Title: PF3D7_1451100 (Elongation factor 2) in Plasmodium falciparum

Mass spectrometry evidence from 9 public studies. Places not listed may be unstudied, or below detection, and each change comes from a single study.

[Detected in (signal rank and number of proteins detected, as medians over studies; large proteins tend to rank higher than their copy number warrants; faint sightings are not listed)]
  asexual blood stage (Plasmodium falciparum with Homo sapiens) | no. 50 of 5900 (1 study)
  cultured cells | no. 46 of 3500 (3 studies, 27 to 54)
  stage V gametocytes | no. 64 of 2300 (1 study)
  cultured cells (Plasmodium falciparum with Homo sapiens) | no. 110 of 2500 (1 study)
  gametocytes | no. 160 of 4300 (1 study)

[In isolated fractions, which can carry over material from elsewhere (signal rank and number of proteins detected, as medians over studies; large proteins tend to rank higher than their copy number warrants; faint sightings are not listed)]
  gametocytes, 45-60% sucrose fraction | no. 82 of 1700 (1 study)
  gametocytes, 35-45% sucrose fraction | no. 130 of 1700 (1 study)
  gametocytes, 25-35% sucrose fraction | no. 130 of 1600 (1 study)

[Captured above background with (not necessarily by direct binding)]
  PfAP2-P-3HA pull-down vs control pull-down, in anti-HA immunoprecipitates from Plasmodium falciparum DiCre clone II3 parasites in human erythrocytes at 16 h post-invasion: 2.1× (n=3)
  OZ727 probe (1 h) vs DMSO, in click-chemistry pull-downs of alkylated proteins from Plasmodium falciparum-infected human red blood cells: 4.6× (n=6)